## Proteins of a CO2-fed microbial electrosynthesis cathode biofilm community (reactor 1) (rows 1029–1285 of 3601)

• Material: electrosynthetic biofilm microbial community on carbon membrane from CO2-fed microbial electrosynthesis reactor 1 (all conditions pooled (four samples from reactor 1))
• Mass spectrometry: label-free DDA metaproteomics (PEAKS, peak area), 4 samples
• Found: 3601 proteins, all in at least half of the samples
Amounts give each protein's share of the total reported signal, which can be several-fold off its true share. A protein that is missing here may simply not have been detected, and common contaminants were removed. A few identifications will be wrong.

| rank | id | description | amount (ppm) |
| --- | --- | --- | --- |
| 1029 | AGIHAKBB_37219 | Na(+)-translocating ferredoxin:NAD(+) oxidoreductase complex subunit E | 53 |
| 1030 | AGIHAKBB_65251 | 30S ribosomal protein S3 | 53 |
| 1031 | AGIHAKBB_105760 | 4-hydroxy-3-methylbut-2-enyl diphosphate reductase | 53 |
| 1032 | AGIHAKBB_59653 | hypothetical protein | 53 |
| 1033 | AGIHAKBB_28140 | Formate dehydrogenase H | 53 |
| 1034 | AGIHAKBB_105293 | Tryptophan synthase beta chain | 53 |
| 1035 | AGIHAKBB_21064 | Acyl-CoA dehydrogenase short-chain specific | 52 |
| 1036 | AGIHAKBB_26524 | 60 kDa chaperonin | 52 |
| 1037 | AGIHAKBB_20163 | Orotate phosphoribosyltransferase | 52 |
| 1038 | AGIHAKBB_49783 | Elongation factor Tu | 52 |
| 1039 | AGIHAKBB_19683 | hypothetical protein | 52 |
| 1040 | AGIHAKBB_67566 | 30S ribosomal protein S6 | 52 |
| 1041 | AGIHAKBB_06765 | L-cystine-binding protein FliY | 52 |
| 1042 | AGIHAKBB_04887 | Phosphomannomutase/phosphoglucomutase | 52 |
| 1043 | AGIHAKBB_95506 | Ketol-acid reductoisomerase (NAD(+)) | 52 |
| 1044 | AGIHAKBB_83038 | Branched-chain-amino-acid aminotransferase 2 | 52 |
| 1045 | AGIHAKBB_65449 | DNA-directed RNA polymerase subunit beta | 52 |
| 1046 | AGIHAKBB_04740 | Cytochrome c nitrite reductase subunit NrfA | 52 |
| 1047 | AGIHAKBB_69310 | Cell division protein FtsZ | 52 |
| 1048 | AGIHAKBB_68351 | Putative methyl-accepting chemotaxis protein YoaH | 52 |
| 1049 | AGIHAKBB_69480 | RNA-binding protein Hfq | 52 |
| 1050 | AGIHAKBB_69262 | 2-oxoglutarate oxidoreductase subunit KorA | 52 |
| 1051 | AGIHAKBB_66995 | hypothetical protein | 52 |
| 1052 | AGIHAKBB_65020 | Glutamine transport system permease protein GlnP | 52 |
| 1053 | AGIHAKBB_64683 | Thioredoxin reductase | 51 |
| 1054 | AGIHAKBB_118375 | Branched-chain-amino-acid aminotransferase 2 | 51 |
| 1055 | AGIHAKBB_04470 | Aerobic cobaltochelatase subunit CobN | 51 |
| 1056 | AGIHAKBB_65708 | hypothetical protein | 51 |
| 1057 | AGIHAKBB_40909 | hypothetical protein | 51 |
| 1058 | AGIHAKBB_20170 | Nicotinate-nucleotide--dimethylbenzimidazole phosphoribosyltransferase | 51 |
| 1059 | AGIHAKBB_02407 | hypothetical protein | 51 |
| 1060 | AGIHAKBB_28460 | Calcium-transporting ATPase 1 | 51 |
| 1061 | AGIHAKBB_69938 | Ribonuclease | 51 |
| 1062 | AGIHAKBB_04845 | LPS-assembly protein LptD | 50 |
| 1063 | AGIHAKBB_49721 | hypothetical protein | 50 |
| 1064 | AGIHAKBB_23336 | Bifunctional F420 biosynthesis protein FbiB | 50 |
| 1065 | AGIHAKBB_23457 | Protein QmcA | 50 |
| 1066 | AGIHAKBB_04449 | hypothetical protein | 50 |
| 1067 | AGIHAKBB_40246 | Malate dehydrogenase | 50 |
| 1068 | AGIHAKBB_15400 | Phosphoserine aminotransferase | 50 |
| 1069 | AGIHAKBB_67581 | Ferredoxin--NADP reductase | 50 |
| 1070 | AGIHAKBB_64656 | hypothetical protein | 50 |
| 1071 | AGIHAKBB_67286 | Serine--tRNA ligase | 50 |
| 1072 | AGIHAKBB_33699 | putative protein | 50 |
| 1073 | AGIHAKBB_67860 | hypothetical protein | 50 |
| 1074 | AGIHAKBB_69571 | Purine nucleoside phosphoramidase | 50 |
| 1075 | AGIHAKBB_15873 | Elongation factor Tu | 50 |
| 1076 | AGIHAKBB_69451 | 4-hydroxy-tetrahydrodipicolinate synthase | 49 |
| 1077 | AGIHAKBB_65231 | 30S ribosomal protein S13 | 49 |
| 1078 | AGIHAKBB_70009 | Uridine kinase | 49 |
| 1079 | AGIHAKBB_26452 | hypothetical protein | 49 |
| 1080 | AGIHAKBB_69754 | 2-oxoglutarate oxidoreductase subunit KorA | 49 |
| 1081 | AGIHAKBB_64148 | Kynurenine formamidase | 49 |
| 1082 | AGIHAKBB_14545 | hypothetical protein | 49 |
| 1083 | AGIHAKBB_41216 | hypothetical protein | 49 |
| 1084 | AGIHAKBB_12552 | Universal stress protein A | 49 |
| 1085 | AGIHAKBB_65060 | Transcription elongation factor GreA | 48 |
| 1086 | AGIHAKBB_05805 | Phosphoenolpyruvate carboxykinase (ATP) | 48 |
| 1087 | AGIHAKBB_69846 | hypothetical protein | 48 |
| 1088 | AGIHAKBB_64632 | hypothetical protein | 48 |
| 1089 | AGIHAKBB_108577 | Pyruvate:ferredoxin oxidoreductase | 47 |
| 1090 | AGIHAKBB_26047 | Outer membrane protein PagN | 47 |
| 1091 | AGIHAKBB_67019 | Thiazole synthase | 47 |
| 1092 | AGIHAKBB_64062 | Lysozyme M1 | 47 |
| 1093 | AGIHAKBB_107769 | Malate dehydrogenase | 47 |
| 1094 | AGIHAKBB_119660 | hypothetical protein | 47 |
| 1095 | AGIHAKBB_94473 | putative protein | 47 |
| 1096 | AGIHAKBB_10773 | 60 kDa chaperonin | 47 |
| 1097 | AGIHAKBB_39772 | Oxaloacetate decarboxylase alpha chain | 47 |
| 1098 | AGIHAKBB_04993 | Fumarate hydratase class I aerobic | 47 |
| 1099 | AGIHAKBB_64821 | Transaldolase | 47 |
| 1100 | AGIHAKBB_23573 | hypothetical protein | 47 |
| 1101 | AGIHAKBB_85453 | hypothetical protein | 47 |
| 1102 | AGIHAKBB_04753 | hypothetical protein | 47 |
| 1103 | AGIHAKBB_68032 | Rubrerythrin-2 | 47 |
| 1104 | AGIHAKBB_68105 | 50S ribosomal protein L5 | 47 |
| 1105 | AGIHAKBB_05405 | hypothetical protein | 46 |
| 1106 | AGIHAKBB_105439 | ABC transporter permease protein NatB | 46 |
| 1107 | AGIHAKBB_67292 | Phosphoserine phosphatase 1 | 46 |
| 1108 | AGIHAKBB_43031 | Membrane lipoprotein TmpC | 46 |
| 1109 | AGIHAKBB_02043 | Acetolactate synthase large subunit IlvB1 | 46 |
| 1110 | AGIHAKBB_83040 | 2-oxoglutarate oxidoreductase subunit KorB | 46 |
| 1111 | AGIHAKBB_69050 | Folylpolyglutamate synthase | 46 |
| 1112 | AGIHAKBB_64365 | Glycerate dehydrogenase | 46 |
| 1113 | AGIHAKBB_54442 | hypothetical protein | 46 |
| 1114 | AGIHAKBB_19921 | hypothetical protein | 46 |
| 1115 | AGIHAKBB_67865 | hypothetical protein | 46 |
| 1116 | AGIHAKBB_39669 | hypothetical protein | 46 |
| 1117 | AGIHAKBB_23176 | hypothetical protein | 46 |
| 1118 | AGIHAKBB_08473 | Hydroxylamine reductase | 46 |
| 1119 | AGIHAKBB_64035 | Catabolite control protein A | 46 |
| 1120 | AGIHAKBB_05760 | 5-oxoprolinase subunit A | 46 |
| 1121 | AGIHAKBB_57971 | hypothetical protein | 45 |
| 1122 | AGIHAKBB_92730 | Phosphoserine aminotransferase | 45 |
| 1123 | AGIHAKBB_67644 | Methionine aminotransferase | 45 |
| 1124 | AGIHAKBB_63391 | Glycerol-3-phosphate acyltransferase | 45 |
| 1125 | AGIHAKBB_02231 | Protein translocase subunit SecF | 45 |
| 1126 | AGIHAKBB_98519 | hypothetical protein | 45 |
| 1127 | AGIHAKBB_19888 | Erythronate-4-phosphate dehydrogenase | 45 |
| 1128 | AGIHAKBB_01118 | Pyruvate-flavodoxin oxidoreductase | 45 |
| 1129 | AGIHAKBB_69195 | hypothetical protein | 45 |
| 1130 | AGIHAKBB_64433 | Glycine betaine/carnitine/choline-binding protein OpuCC | 45 |
| 1131 | AGIHAKBB_68139 | Ornithine carbamoyltransferase | 44 |
| 1132 | AGIHAKBB_05556 | Cadmium-transporting ATPase | 44 |
| 1133 | AGIHAKBB_28077 | Reverse rubrerythrin-1 | 44 |
| 1134 | AGIHAKBB_19982 | Serine-protein kinase RsbW | 44 |
| 1135 | AGIHAKBB_66592 | Fumarate reductase flavoprotein subunit | 44 |
| 1136 | AGIHAKBB_68744 | hypothetical protein | 44 |
| 1137 | AGIHAKBB_63105 | hypothetical protein | 44 |
| 1138 | AGIHAKBB_114145 | hypothetical protein | 44 |
| 1139 | AGIHAKBB_68939 | 2-oxoglutarate oxidoreductase subunit KorA | 44 |
| 1140 | AGIHAKBB_23149 | hypothetical protein | 44 |
| 1141 | AGIHAKBB_19271 | hypothetical protein | 44 |
| 1142 | AGIHAKBB_26931 | Propionyl-CoA carboxylase beta chain | 44 |
| 1143 | AGIHAKBB_05411 | hypothetical protein | 44 |
| 1144 | AGIHAKBB_65137 | hypothetical protein | 44 |
| 1145 | AGIHAKBB_65023 | hypothetical protein | 43 |
| 1146 | AGIHAKBB_47813 | DNA-binding protein HU | 43 |
| 1147 | AGIHAKBB_04462 | Tol-Pal system protein TolQ | 43 |
| 1148 | AGIHAKBB_42447 | Carbon monoxide dehydrogenase 2 | 43 |
| 1149 | AGIHAKBB_29207 | Inosose dehydratase | 43 |
| 1150 | AGIHAKBB_69350 | hypothetical protein | 43 |
| 1151 | AGIHAKBB_24140 | Dipeptide transport system permease protein DppC | 43 |
| 1152 | AGIHAKBB_97272 | Rubrerythrin | 43 |
| 1153 | AGIHAKBB_28345 | hypothetical protein | 43 |
| 1154 | AGIHAKBB_63005 | hypothetical protein | 43 |
| 1155 | AGIHAKBB_69811 | Extracellular matrix regulatory protein A | 43 |
| 1156 | AGIHAKBB_116145 | Bacterioferritin | 43 |
| 1157 | AGIHAKBB_87563 | hypothetical protein | 43 |
| 1158 | AGIHAKBB_78738 | hypothetical protein | 43 |
| 1159 | AGIHAKBB_23912 | Pyridoxal 5'-phosphate synthase subunit PdxS | 42 |
| 1160 | AGIHAKBB_82528 | V-type sodium ATPase catalytic subunit A | 42 |
| 1161 | AGIHAKBB_64723 | putative protein | 42 |
| 1162 | AGIHAKBB_28468 | TRAP-T-associated universal stress protein TeaD | 42 |
| 1163 | AGIHAKBB_20149 | Glutamyl-tRNA(Gln) amidotransferase subunit A | 42 |
| 1164 | AGIHAKBB_67325 | 2 3-dimethylmalate dehydratase large subunit | 42 |
| 1165 | AGIHAKBB_28982 | hypothetical protein | 42 |
| 1166 | AGIHAKBB_37083 | Elongation factor Ts | 42 |
| 1167 | AGIHAKBB_17310 | ATP-dependent 6-phosphofructokinase | 42 |
| 1168 | AGIHAKBB_54042 | hypothetical protein | 42 |
| 1169 | AGIHAKBB_31281 | hypothetical protein | 42 |
| 1170 | AGIHAKBB_67609 | hypothetical protein | 42 |
| 1171 | AGIHAKBB_68589 | hypothetical protein | 42 |
| 1172 | AGIHAKBB_111263 | Oligopeptide-binding protein OppA | 42 |
| 1173 | AGIHAKBB_69009 | hypothetical protein | 42 |
| 1174 | AGIHAKBB_65046 | 3-isopropylmalate dehydratase large subunit | 42 |
| 1175 | AGIHAKBB_65019 | Glutamine transport ATP-binding protein GlnQ | 42 |
| 1176 | AGIHAKBB_23900 | Ribonuclease PH | 41 |
| 1177 | AGIHAKBB_113521 | Threonine--tRNA ligase 2 | 41 |
| 1178 | AGIHAKBB_62986 | Putative peptidyl-prolyl cis-trans isomerase Cbf2 | 41 |
| 1179 | AGIHAKBB_43777 | Peroxiredoxin | 41 |
| 1180 | AGIHAKBB_23493 | hypothetical protein | 41 |
| 1181 | AGIHAKBB_63301 | Molybdate-binding protein ModA | 41 |
| 1182 | AGIHAKBB_67730 | Glycogen synthase | 41 |
| 1183 | AGIHAKBB_64469 | putative protein | 41 |
| 1184 | AGIHAKBB_21062 | Acryloyl-CoA reductase electron transfer subunit beta | 41 |
| 1185 | AGIHAKBB_104212 | Superoxide dismutase | 41 |
| 1186 | AGIHAKBB_40071 | Thioredoxin 1 | 41 |
| 1187 | AGIHAKBB_64511 | hypothetical protein | 41 |
| 1188 | AGIHAKBB_19895 | putative protein YqgN | 41 |
| 1189 | AGIHAKBB_02539 | NADH-quinone oxidoreductase subunit M | 41 |
| 1190 | AGIHAKBB_17548 | Cysteine--tRNA ligase | 41 |
| 1191 | AGIHAKBB_17334 | hypothetical protein | 41 |
| 1192 | AGIHAKBB_87099 | hypothetical protein | 41 |
| 1193 | AGIHAKBB_21674 | hypothetical protein | 40 |
| 1194 | AGIHAKBB_102888 | hypothetical protein | 40 |
| 1195 | AGIHAKBB_54279 | Lactate racemase | 40 |
| 1196 | AGIHAKBB_24236 | Aspartate-semialdehyde dehydrogenase | 40 |
| 1197 | AGIHAKBB_104829 | hypothetical protein | 40 |
| 1198 | AGIHAKBB_28063 | hypothetical protein | 40 |
| 1199 | AGIHAKBB_113414 | Cold shock protein CspA | 40 |
| 1200 | AGIHAKBB_68309 | hypothetical protein | 40 |
| 1201 | AGIHAKBB_105544 | Aldehyde-alcohol dehydrogenase | 40 |
| 1202 | AGIHAKBB_06488 | hypothetical protein | 40 |
| 1203 | AGIHAKBB_68076 | Elongation factor Tu | 40 |
| 1204 | AGIHAKBB_14733 | Enolase | 40 |
| 1205 | AGIHAKBB_62976 | 2 3-bisphosphoglycerate-dependent phosphoglycerate mutase | 40 |
| 1206 | AGIHAKBB_79279 | hypothetical protein | 40 |
| 1207 | AGIHAKBB_69367 | Dihydroneopterin aldolase | 39 |
| 1208 | AGIHAKBB_67560 | 50S ribosomal protein L9 | 39 |
| 1209 | AGIHAKBB_102277 | hypothetical protein | 39 |
| 1210 | AGIHAKBB_34005 | Membrane lipoprotein TmpC | 39 |
| 1211 | AGIHAKBB_12215 | hypothetical protein | 39 |
| 1212 | AGIHAKBB_31699 | hypothetical protein | 39 |
| 1213 | AGIHAKBB_02515 | Aspartate aminotransferase | 39 |
| 1214 | AGIHAKBB_66094 | Oligopeptide transport ATP-binding protein OppF | 39 |
| 1215 | AGIHAKBB_64515 | GTP cyclohydrolase 1 | 39 |
| 1216 | AGIHAKBB_17445 | Adenylosuccinate lyase | 39 |
| 1217 | AGIHAKBB_64042 | Transcriptional regulatory protein TcrA | 39 |
| 1218 | AGIHAKBB_41252 | Dipeptidyl carboxypeptidase | 39 |
| 1219 | AGIHAKBB_64361 | TelA-like protein | 39 |
| 1220 | AGIHAKBB_40850 | hypothetical protein | 39 |
| 1221 | AGIHAKBB_37615 | Putative aliphatic sulfonates-binding protein | 39 |
| 1222 | AGIHAKBB_68483 | hypothetical protein | 39 |
| 1223 | AGIHAKBB_116278 | hypothetical protein | 38 |
| 1224 | AGIHAKBB_68815 | Chemotaxis protein PomA | 38 |
| 1225 | AGIHAKBB_24314 | GTP 3' 8-cyclase | 38 |
| 1226 | AGIHAKBB_63227 | 30S ribosomal protein S2 | 38 |
| 1227 | AGIHAKBB_05134 | Pyruvate kinase | 38 |
| 1228 | AGIHAKBB_97684 | hypothetical protein | 38 |
| 1229 | AGIHAKBB_63926 | Lactaldehyde reductase | 38 |
| 1230 | AGIHAKBB_24154 | Inorganic pyrophosphatase | 38 |
| 1231 | AGIHAKBB_65028 | Polyprenol monophosphomannose synthase | 38 |
| 1232 | AGIHAKBB_90299 | Glutamate mutase sigma subunit | 38 |
| 1233 | AGIHAKBB_69424 | hypothetical protein | 38 |
| 1234 | AGIHAKBB_69063 | hypothetical protein | 38 |
| 1235 | AGIHAKBB_01789 | 18 kDa heat shock protein | 37 |
| 1236 | AGIHAKBB_22121 | hypothetical protein | 37 |
| 1237 | AGIHAKBB_69075 | Methylmalonyl-CoA mutase | 37 |
| 1238 | AGIHAKBB_92288 | TonB-dependent receptor SusC | 37 |
| 1239 | AGIHAKBB_04787 | ATP synthase epsilon chain | 37 |
| 1240 | AGIHAKBB_02958 | Chaperone protein DnaK | 37 |
| 1241 | AGIHAKBB_67474 | hypothetical protein | 37 |
| 1242 | AGIHAKBB_114730 | hypothetical protein | 37 |
| 1243 | AGIHAKBB_23589 | 50S ribosomal protein L3 | 37 |
| 1244 | AGIHAKBB_02394 | putative protein | 37 |
| 1245 | AGIHAKBB_69697 | hypothetical protein | 37 |
| 1246 | AGIHAKBB_99675 | hypothetical protein | 37 |
| 1247 | AGIHAKBB_66591 | Fumarate reductase iron-sulfur subunit | 37 |
| 1248 | AGIHAKBB_42524 | hypothetical protein | 37 |
| 1249 | AGIHAKBB_65041 | dTDP-glucose 4 6-dehydratase 2 | 37 |
| 1250 | AGIHAKBB_07749 | hypothetical protein | 36 |
| 1251 | AGIHAKBB_40852 | hypothetical protein | 36 |
| 1252 | AGIHAKBB_05138 | Triosephosphate isomerase | 36 |
| 1253 | AGIHAKBB_105690 | putative M18 family aminopeptidase 1 | 36 |
| 1254 | AGIHAKBB_23308 | hypothetical protein | 36 |
| 1255 | AGIHAKBB_37582 | Chaperone protein DnaK | 36 |
| 1256 | AGIHAKBB_69767 | hypothetical protein | 36 |
| 1257 | AGIHAKBB_37761 | sn-glycerol-3-phosphate-binding periplasmic protein UgpB | 36 |
| 1258 | AGIHAKBB_19488 | hypothetical protein | 36 |
| 1259 | AGIHAKBB_87897 | Amino-acid carrier protein AlsT | 36 |
| 1260 | AGIHAKBB_119001 | hypothetical protein | 36 |
| 1261 | AGIHAKBB_20141 | hypothetical protein | 36 |
| 1262 | AGIHAKBB_64442 | Serine hydroxymethyltransferase | 36 |
| 1263 | AGIHAKBB_69287 | Thioredoxin 1 | 35 |
| 1264 | AGIHAKBB_15397 | hypothetical protein | 35 |
| 1265 | AGIHAKBB_01936 | hypothetical protein | 35 |
| 1266 | AGIHAKBB_41355 | Fructose-bisphosphate aldolase | 35 |
| 1267 | AGIHAKBB_64089 | hypothetical protein | 35 |
| 1268 | AGIHAKBB_118718 | hypothetical protein | 35 |
| 1269 | AGIHAKBB_43486 | hypothetical protein | 35 |
| 1270 | AGIHAKBB_18360 | hypothetical protein | 35 |
| 1271 | AGIHAKBB_64081 | 1-deoxy-D-xylulose 5-phosphate reductoisomerase | 35 |
| 1272 | AGIHAKBB_69433 | Translation initiation factor IF-2 | 35 |
| 1273 | AGIHAKBB_84822 | Ribose-phosphate pyrophosphokinase | 35 |
| 1274 | AGIHAKBB_02349 | hypothetical protein | 35 |
| 1275 | AGIHAKBB_79590 | hypothetical protein | 35 |
| 1276 | AGIHAKBB_17272 | hypothetical protein | 35 |
| 1277 | AGIHAKBB_75495 | putative protein | 35 |
| 1278 | AGIHAKBB_64300 | hypothetical protein | 34 |
| 1279 | AGIHAKBB_53523 | Rubrerythrin | 34 |
| 1280 | AGIHAKBB_68452 | Carbon monoxide dehydrogenase/acetyl-CoA synthase subunit alpha | 34 |
| 1281 | AGIHAKBB_113537 | Aspartate-semialdehyde dehydrogenase | 34 |
| 1282 | AGIHAKBB_112230 | Hydroxylamine reductase | 34 |
| 1283 | AGIHAKBB_105722 | Acetylornithine aminotransferase | 34 |
| 1284 | AGIHAKBB_55183 | putative formate transporter 1 | 34 |
| 1285 | AGIHAKBB_114011 | Dihydrolipoyl dehydrogenase | 34 |